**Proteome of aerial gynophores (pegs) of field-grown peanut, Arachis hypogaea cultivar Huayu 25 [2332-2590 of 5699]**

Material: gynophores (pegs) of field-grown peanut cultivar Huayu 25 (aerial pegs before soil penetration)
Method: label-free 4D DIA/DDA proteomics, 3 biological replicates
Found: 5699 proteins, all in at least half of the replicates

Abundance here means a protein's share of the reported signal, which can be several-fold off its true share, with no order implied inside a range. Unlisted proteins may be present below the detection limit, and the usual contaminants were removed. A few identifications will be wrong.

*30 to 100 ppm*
gene	accession	protein
Ahy_A01g000702	A0A445EKY2	Inositol-1-monophosphatase
Ahy_A01g001052	A0A445ELW5	Acetate/butyrate--CoA ligase AAE7, peroxisomal(predicted)
Ahy_A01g003796	A0A445ETX1	Arabinosyltransferase isoform A(predicted)
Ahy_A01g003876	A0A445EU36	Ubiquitin domain-containing protein DSK2b(predicted)
Ahy_A01g004342	A0A445EVT5	Gamma interferon inducible lysosomal thiol reductase(predicted)
Ahy_A01g004426	A0A445EW22	PH domain-containing protein
Ahy_A01g004696	A0A445EWU9	Flavodoxin-like domain-containing protein
Ahy_A02g005058	A0A445E5V9	Usp domain-containing protein
Ahy_A02g005680	A0A445E7C9	LEA_2 domain-containing protein
Ahy_A02g005734	A0A445E7Q2	PHY domain-containing protein(predicted)
Ahy_A02g005859	A0A445E8M7	Ribosomal_S7 domain-containing protein
Ahy_A02g006015	A0A445E8E7	Shikimate dehydrogenase
Ahy_A02g008539	A0A445EEL4	Photosystem II CP47 chlorophyll apoprotein(predicted)
Ahy_A02g008704	A0A445EEZ5	Epimerase domain-containing protein
Ahy_A02g009487	A0A445EH80	3-hydroxyisobutyryl-CoA hydrolase-like protein 1, mitochondrial(predicted)
Ahy_A02g010053	A0A445EJ09	4-coumarate--CoA ligase-like 5 (Fragment)(predicted)
Ahy_A03g010283	A0A445DLS5	Purple acid phosphatase
Ahy_A03g010812	A0A444ZUR0	Endoplasmic reticulum transmembrane protein
Ahy_A03g011489	A0A444ZWG8	Ras-related protein RABA1f(predicted)
Ahy_A03g012061	A0A445DSH1	Alginate_lyase2 domain-containing protein
Ahy_A03g012940	A0A445DUK2	Proteasome subunit beta
Ahy_A03g013834	A0A445DWA1	Tubulin--tyrosine ligase-like protein 12(predicted)
Ahy_A03g015619	A0A445E127	SUI1 domain-containing protein
Ahy_A03g015705	A0A445E194	40S ribosomal protein S7
Ahy_A03g015867	A0A445E1I0	PKS_ER domain-containing protein
Ahy_A03g016253	A0A445E2N6	ER lumen protein retaining receptor-like protein(predicted)
Ahy_A04g017087	A0A445D9Y0	COX assembly mitochondrial protein
Ahy_A04g017606	A0A445DBL6	Non-specific serine/threonine protein kinase
Ahy_A04g017727	A0A445DBZ0	Hypersensitive-induced response protein 1 (Fragment)(predicted)
Ahy_A04g017892	A0A445DCB6	Vacuolar proton pump subunit B
Ahy_A04g018597	A0A445DE34	Hexosyltransferase
Ahy_A04g020664	A0A445DIG6	Isoflavone 3'-hydroxylase (Fragment)(predicted)
Ahy_A04g020930	A0A445DJ85	Longin domain-containing protein
Ahy_A04g020950	A0A444ZDH8	Coatomer subunit zeta
Ahy_A04g020992	A0A445DIZ5	heme(predicted)
Ahy_A04g021089	A0A445DJG1	Cytochrome b561 and DOMON domain-containing protein
Ahy_A04g021582	A0A445DKY8	50S ribosomal protein L11, chloroplastic (Fragment)(predicted)
Ahy_A05g022493	A0A445D0U3	Prostaglandin G/H synthase 2(predicted)
Ahy_A05g022714	A0A445D1A3	Annexin
Ahy_A05g023043	A0A445D296	Syntaxin-18_N domain-containing protein
Ahy_A05g023870	A0A445D4Q6	PHB domain-containing protein
Ahy_A05g024607	A0A445D6U0	Thaumatin(predicted)
Ahy_A05g024634	A0A445D6Y7	PA domain-containing protein(predicted)
Ahy_A05g025145	A0A445D7M1	Kynurenine formamidase(predicted)
Ahy_A06g026365	A0A445CKA7	Cytochrome P450(predicted)
Ahy_A06g026596	A0A445CL08	Dirigent protein
Ahy_A06g026902	A0A445CM17	PPR_long domain-containing protein
Ahy_A06g029141	A0A445CSM1	DUF639 family protein(predicted)
Ahy_A06g029269	A0A445CSZ8	Enoyl-(Acyl carrier) reductase(predicted)
Ahy_A06g029507	A0A445CTD5	MIF4G domain-containing protein
Ahy_A06g029800	A0A445CUA8	protein TPLATE isoform X1(predicted)
Ahy_A06g030505	A0A445CWF5	Aspartate aminotransferase
Ahy_A07g031092	A0A445C2T5	RuvB-like helicase
Ahy_A07g031287	A0A445C3I9	t-SNARE coiled-coil homology domain-containing protein
Ahy_A07g031409	A0A445C3T7	Conserved oligomeric Golgi complex subunit 5
Ahy_A07g031413	A0A445C3U8	Peptidase A1 domain-containing protein
Ahy_A07g032196	A0A445C672	SHSP domain-containing protein
Ahy_A07g033108	A0A445C891	subtilisin-like protease SBT1.7(predicted)
Ahy_A07g033220	A0A445C8J8	C2H2-type domain-containing protein
Ahy_A07g033254	A0A445C8R2	Cyclopropane-fatty-acyl-phospholipid synthase(predicted)
Ahy_A07g033718	A0A445CA03	AAA domain-containing protein
Ahy_A07g034424	A0A445CBQ7	PlsC domain-containing protein
Ahy_A07g034843	A0A445CCT7	probable serine/threonine-protein kinase roco9(predicted)
Ahy_A07g036480	A0A445CGA6	Large subunit ribosomal protein L1(predicted)
Ahy_A07g036612	A0A445CGL6	CoA carboxyltransferase N-terminal domain-containing protein
Ahy_A07g037215	A0A445CI31	UBD domain-containing protein
Ahy_A08g037851	A0A445BRZ0	4-(cytidine-5'-diphospho)-2-C-methyl-D-erythritol kinase
Ahy_A08g038052	A0A445BSI1	PABS domain-containing protein
Ahy_A08g038212	A0A445BSX1	Photosystem II reaction center D1 protein(predicted)
Ahy_A08g038414	A0A445BTP6	DUF4057 domain-containing protein
Ahy_A08g038940	A0A444Y919	PRA1 family protein
Ahy_A08g039897	A0A445BXQ1	Adaptin ear-binding coat-associated protein 2 isoform A(predicted)
Ahy_A08g040461	A0A445C002	Dihydroorotase
Ahy_A08g040720	A0A445C0J8	Dynamin GTPase
Ahy_A08g040935	A0A444XX95	Protein MEMO1(predicted)
Ahy_A08g041228	A0A445C231	Purple acid phosphatase
Ahy_A09g041467	A0A445BCV3	Phenylalanine ammonia-lyase
Ahy_A09g041711	A0A445BDJ9	Selenoprotein O
Ahy_A09g041796	A0A445BDT6	Protein-serine/threonine phosphatase
Ahy_A09g041868	A0A445BE17	Dihydroorotate dehydrogenase (quinone), mitochondrial
Ahy_A09g042906	A0A445BH16	Glutathione reductase
Ahy_A09g042916	A0A445BH43	Biotin synthase
Ahy_A09g043626	A0A445BIS6	Cupin_3 domain-containing protein
Ahy_A09g043882	A0A445BJ77	SWIM-type domain-containing protein(predicted)
Ahy_A09g045270	A0A445BLZ0	EB_dh domain-containing protein
Ahy_A09g045975	A0A445BNK4	Ypt homolog4(predicted)
Ahy_A09g046574	A0A445BQ71	Coatomer subunit beta'
Ahy_A09g046604	A0A445BQA0	D-glycerate 3-kinase, chloroplastic(predicted)
Ahy_A09g046739	A0A445BQM8	pyridoxamine(predicted)
Ahy_A09g046753	A0A445BQU4	alpha-1,2-Mannosidase
Ahy_A10g046818	A0A445B0P0	BAT2 domain-containing protein 1(predicted)
Ahy_A10g046955	A0A445B126	RRM domain-containing protein
Ahy_A10g047128	A0A445B1N9	Glycosyl hydrolase family protein(predicted)
Ahy_A10g047275	A0A445B226	Ultraviolet-B receptor UVR8 (Fragment)(predicted)
Ahy_A10g047994	A0A445B449	Peroxidase
Ahy_A10g048463	A0A445B5B1	Methyltransf_2 domain-containing protein(predicted)
Ahy_A10g048554	A0A445B5D2	Glutamine amidotransferase type-1 domain-containing protein
Ahy_A10g048598	A0A445B5G3	Alba domain-containing protein
Ahy_A10g048611	A0A445B5H4	PCI domain-containing protein
Ahy_A10g048868	A0A445B627	AB hydrolase-1 domain-containing protein
Ahy_A10g051287	A0A445BCA2	Serine hydroxymethyltransferase
Ahy_A10g051335	A0A445BCG7	alpha-1,2-Mannosidase
Ahy_B01g051367	A0A445ALI1	Rossmann-like alpha/beta/alpha sandwich fold(predicted)
Ahy_B01g051547	A0A445AM53	STI1 domain-containing protein
Ahy_B01g052749	A0A445AQ98	Lipase_3 domain-containing protein
Ahy_B01g053147	A0A445AR92	BSD domain-containing protein
Ahy_B01g053664	A0A445ASE0	Ribosomal protein L15
Ahy_B01g053814	A0A445ASL5	Thioredoxin domain-containing protein
Ahy_B01g056679	A0A445AZH3	X8 domain-containing protein
Ahy_B02g057888	A0A445AD74	Glucose-6-phosphate 1-dehydrogenase
Ahy_B02g058613	A0A445AEZ7	Serine-type peptidase(predicted)
Ahy_B02g059782	A0A445AH65	PALP domain-containing protein
Ahy_B02g060016	A0A445AHU6	Inhibitor I9 domain-containing protein
Ahy_B02g060084	A0A445AHR7	Threonine-tRNA ligase(predicted)
Ahy_B02g060159	A0A445AI18	Methyltransferase
Ahy_B02g060721	A0A445AJB7	Expansin
Ahy_B02g060826	A0A445AJL2	UMP pyrophosphorylase
Ahy_B03g061920	A0A444ZSD6	ENTH domain-containing protein
Ahy_B03g062117	A0A444ZT41	FAD-binding PCMH-type domain-containing protein
Ahy_B03g062133	A0A444ZT18	Cas1_AcylT domain-containing protein
Ahy_B03g062348	A0A444ZTV1	Putative 3-hydroxyisobutyrate dehydrogenase-like 3, mitochondrial(predicted)
Ahy_B03g062442	A0A444ZUM2	Small nuclear ribonucleoprotein Sm D2
Ahy_B03g062504	A0A444ZUB4	Purple acid phosphatase
Ahy_B03g064700	A0A445A065	AMP_N domain-containing protein
Ahy_B03g065391	A0A445A1G7	thiol protease aleurain-like(predicted)
Ahy_B03g065687	A0A445A2A0	Translation machinery-associated protein 22
Ahy_B03g065849	A0A445A2S0	40S ribosomal protein S7
Ahy_B03g066161	A0A445A3B3	26S proteasome non-ATPase regulatory subunit 5(predicted)
Ahy_B03g067332	A0A445A6K5	Putative DNA repair protein Rad52/59/22(predicted)
Ahy_B03g067646	A0A445A7D3	RpsI (Fragment)(predicted)
Ahy_B03g068092	A0A445A8R4	Glucose-1-phosphate adenylyltransferase
Ahy_B03g068303	A0A445A9A0	Dicarboxylate transporter 1, chloroplastic(predicted)
Ahy_B04g068937	A0A444ZB48	Protein kinase domain-containing protein(predicted)
Ahy_B04g068970	A0A444ZBG5	Nitrile-specifier protein 5-like(predicted)
Ahy_B04g069039	A0A444ZBG8	Protein kinase domain-containing protein
Ahy_B04g069748	A0A444ZDF1	Vesicle transporter Sec20, putative(predicted)
Ahy_B04g069834	A0A444ZDQ5	Peroxidase
Ahy_B04g070038	A0A444ZEA1	30S ribosomal protein S1, chloroplastic(predicted)
Ahy_B04g070266	A0A444ZG15	Dynein light chain
Ahy_B04g070425	A0A444ZH73	Haloacid dehalogenase-like hydrolase domain-containing protein 3 isoform A(predicted)
Ahy_B04g070663	A0A444ZIU7	Plasma membrane ATPase
Ahy_B04g070795	A0A444ZJA7	C2 domain-containing protein
Ahy_B04g072146	A0A444ZMM8	Putative mesoderm development candidate 2(predicted)
Ahy_B04g072808	A0A444ZP19	Serine hydroxymethyltransferase
Ahy_B04g073487	A0A444ZQI7	subtilisin-like protease Glyma18g48580 isoform X1(predicted)
Ahy_B05g075808	A0A444Z235	Peptidylprolyl isomerase
Ahy_B05g077196	A0A444Z4G9	Glycosyltransferase
Ahy_B05g079241	A0A444Z9A2	Putative prolyl oligopeptidase(predicted)
Ahy_B06g079786	A0A444YG37	Ubiquitin-like domain-containing protein
Ahy_B06g079866	A0A444YGE5	MHD domain-containing protein
Ahy_B06g081048	A0A444YJV0	ThiF domain-containing protein
Ahy_B06g081714	A0A444YLT3	Pectinesterase
Ahy_B06g083557	A0A444YQ78	NADH-ubiquinone oxidoreductase chain 1 (Fragment)(predicted)
Ahy_B06g084421	A0A444YRV3	t-SNARE coiled-coil homology domain-containing protein
Ahy_B06g084586	A0A444YSC0	Seryl-tRNA synthetase
Ahy_B06g085178	A0A444YTR5	Elongation factor G, mitochondrial
Ahy_B06g085249	A0A444YTZ2	Protein-serine/threonine phosphatase
Ahy_B06g085469	A0A444YUM3	Replication factor A2(predicted)
Ahy_B06g085832	A0A444YVR5	Myo28B1, putative(predicted)
Ahy_B07g087152	A0A444YBG9	CNNM transmembrane domain-containing protein(predicted)
Ahy_B07g087363	A0A444YBW5	cytochrome P450 714C2-like(predicted)
Ahy_B07g088678	A0A444YF65	Mam33(predicted)
Ahy_B08g091325	A0A444Y1X8	Isocitrate dehydrogenase
Ahy_B08g091764	A0A444Y2L7	Aldedh domain-containing protein(predicted)
Ahy_B08g091990	A0A444Y2Z5	Ribokinase
Ahy_B08g092093	A0A444Y364	Fe2OG dioxygenase domain-containing protein
Ahy_B08g093737	A0A444Y6V3	t-SNARE coiled-coil homology domain-containing protein
Ahy_B08g094422	A0A444Y8U1	PFK domain-containing protein
Ahy_B09g094557	A0A444XC54	Aquaporin
Ahy_B09g094570	A0A444XC78	Shikimate O-hydroxycinnamoyltransferase
Ahy_B09g094581	A0A444XBV6	Nuclear protein(predicted)
Ahy_B09g094662	A0A444XBW4	Protein TOPLESS
Ahy_B09g094897	A0A444XCD3	RuvB-like helicase
Ahy_B09g095522	A0A444XF77	Ribose-phosphate diphosphokinase
Ahy_B09g095669	A0A444XG35	Glycerol kinase
Ahy_B09g095811	A0A444XHI2	GBF-interacting protein 1 (Fragment)(predicted)
Ahy_B09g095967	A0A444XIB6	10 kDa chaperonin 1, chloroplastic-like(predicted)
Ahy_B09g098980	A0A444XTG3	Alpha-methyl-mannoside-specific lectin
Ahy_B09g099056	A0A444XSU4	Caffeoylshikimate esterase
Ahy_B09g099836	A0A444XVZ8	3-ketoacyl-CoA synthase
Ahy_B09g099986	A0A444XWF1	TIP41-like protein(predicted)
Ahy_B10g101416	A0A444WZQ5	UDP-glucose:glycoprotein glucosyltransferase(predicted)
Ahy_B10g102284	A0A444X1N4	MFS domain-containing protein
Ahy_B10g106304	A0A444XAI5	Quinolinate phosphoribosyltransferase [decarboxylating]
Ahy_Scaffold1g107245	A0A444WUZ2	Auxin efflux carrier family protein(predicted)
eIF4E	K0P2S0	Eukaryotic translation initiation factor 4E-1

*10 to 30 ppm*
gene	accession	description
Ahy_A01g000831	A0A445ELF9	DUF3700 domain-containing protein
Ahy_A01g000976	A0A445ELX2	Kinesin-like protein
Ahy_A02g005736	A0A445E7M7	ML domain-containing protein
Ahy_A02g009939	A0A445EIV5	50S ribosomal protein L13, chloroplastic(predicted)
Ahy_A03g010522	A0A445DMR6	60S ribosomal protein L44-like(predicted)
Ahy_A03g010818	A0A445DNL7	Fw2.2 (Fragment)(predicted)
Ahy_A03g010860	A0A445DNT0	Dual specificity kinase splA-like protein(predicted)
Ahy_A03g012564	A0A445DTU9	Glutathione S-transferase(predicted)
Ahy_A03g012842	A0A445DUH9	Endoglucanase
Ahy_A03g016135	A0A445E2E2	MFS domain-containing protein
Ahy_A03g016380	A0A445E316	PKS_ER domain-containing protein
Ahy_A03g016451	A0A445E3H1	Amidase domain-containing protein
Ahy_A03g016880	A0A445E4T7	Zinc finger, C3HC4 type family protein, putative(predicted)
Ahy_A03g017002	A0A445E527	Stress-response A/B barrel domain-containing protein
Ahy_A04g017468	A0A445DB36	UDP-arabinopyranose mutase
Ahy_A04g017517	A0A445DB94	Anthocyanin 5-aromatic acyltransferase(predicted)
Ahy_A04g018356	A0A445DDG6	Phosphomannomutase
Ahy_A04g018428	A0A444ZLT3	Phenylalanyl-tRNA synthetase
Ahy_A04g018839	A0A445DEP6	Prosaposin isoform C(predicted)
Ahy_A04g019679	A0A445DGC4	Putative glutathione transferase(predicted)
Ahy_A04g021041	A0A445DJI2	ras-related protein RABB1c(predicted)
Ahy_A04g021147	A0A445DJK1	Abhydrolase_2 domain-containing protein
Ahy_A04g021426	A0A445DK96	Phospholipid scramblase
Ahy_A04g021434	A0A445DKC3	Trafficking protein particle complex subunit
Ahy_A05g025005	A0A445D7C7	Abhydrolase_3 domain-containing protein
Ahy_A07g031073	A0A445C2U4	HATPase_c domain-containing protein
Ahy_A07g032017	A0A444YD22	SHSP domain-containing protein
Ahy_A07g032414	A0A444YB10	Asparagine synthetase [glutamine-hydrolyzing]
Ahy_A07g035576	A0A445CEE4	Small GTP binding protein(predicted)
Ahy_A08g038010	A0A445BSD1	Dipeptidyl aminopeptidase 4 isoform A(predicted)
Ahy_A08g038270	A0A445BT09	Aa_trans domain-containing protein
Ahy_A08g039356	A0A445BWH0	Cell division cycle protein 48-like(predicted)
Ahy_A09g041408	A0A445BCQ0	Glycerol-3-phosphate dehydrogenase
Ahy_A10g046944	A0A445B116	S4 RNA-binding domain-containing protein
Ahy_A10g049771	A0A445B7W4	Thioredoxin domain-containing protein
Ahy_A10g049772	A0A445B7W1	SGNH_hydro domain-containing protein
Ahy_A10g050291	A0A445B8Z3	USP domain-containing protein
Ahy_A10g050843	A0A445BAP2	Pentatricopeptide repeat-containing protein, mitochondrial isoform A(predicted)
Ahy_B01g051477	A0A445ALX6	Sulfotransferase(predicted)
Ahy_B01g053441	A0A445ARR4	XendoU domain-containing protein
Ahy_B01g055367	A0A445AW01	topless-related protein 4-like isoform X1(predicted)
Ahy_B01g055626	A0A445AWW1	FAA_hydrolase domain-containing protein
Ahy_B01g056648	A0A445AZF2	Glycerophosphodiester phosphodiesterase
Ahy_B03g062142	A0A444ZT36	LRRNT_2 domain-containing protein
Ahy_B03g062420	A0A444ZU75	Glutaredoxin-dependent peroxiredoxin
Ahy_B03g065138	A0A445A0T6	Protein-serine/threonine kinase
Ahy_B03g066102	A0A445A368	Phosphotransferase
Ahy_B03g067562	A0A445A7D5	PKS_ER domain-containing protein
Ahy_B04g071896	A0A444ZLW8	Methyltransferase
Ahy_B04g072356	A0A444ZMW5	GPI transamidase component PIG-S(predicted)
Ahy_B04g073447	A0A444ZQE9	HABP4_PAI-RBP1 domain-containing protein
Ahy_B04g073560	A0A444ZQR5	Glycosyltransferase
Ahy_B05g078734	A0A444Z7U9	4-coumarate--CoA ligase 2 isoform A(predicted)
Ahy_B05g079315	A0A444Z9I3	Isoflavone reductase-like protein IRL(predicted)
Ahy_B06g079799	A0A444YG98	Expansin
Ahy_B06g080286	A0A444YHK9	Calcium-transporting ATPase
Ahy_B06g081044	A0A444YJU9	AB hydrolase-1 domain-containing protein
Ahy_B06g081217	A0A444YKI7	Thylakoid assembly family protein(predicted)
Ahy_B06g082437	A0A444YNH8	Membrane magnesium transporter(predicted)
Ahy_B06g082692	A0A444YNT2	Ras-related protein RABC2a(predicted)
Ahy_B06g083190	A0A444YPM1	ABC transporter G family member 39 isoform X2(predicted)
Ahy_B06g085721	A0A444YVE9	Glycosyltransferase
Ahy_B07g088496	A0A444YEK3	ATP-dependent RNA helicase DeaD(predicted)
Ahy_B08g093437	A0A444Y629	Replication factor A1(predicted)
Ahy_B08g093587	A0A444Y6F5	Pep3_Vps18 domain-containing protein
Ahy_B08g094024	A0A444Y7M1	4-coumarate--CoA ligase(predicted)
Ahy_B09g095199	A0A444XDZ6	Protein ROOT HAIR DEFECTIVE 3 homolog
Ahy_B09g095632	A0A444XFD9	MLP-like protein
Ahy_B09g099825	A0A444XVX6	Dihydrolipoamide acetyltransferase component of pyruvate dehydrogenase complex
Ahy_B09g099970	A0A444XVB2	Glycosyltransferase
Ahy_B10g101384	A0A444WZE0	probable plastid-lipid-associated protein 4, chloroplastic isoform X1(predicted)
Ahy_B10g102915	A0A444X337	PsbC (Fragment)(predicted)
EIF6	A0A444XPN3	Eukaryotic translation initiation factor 6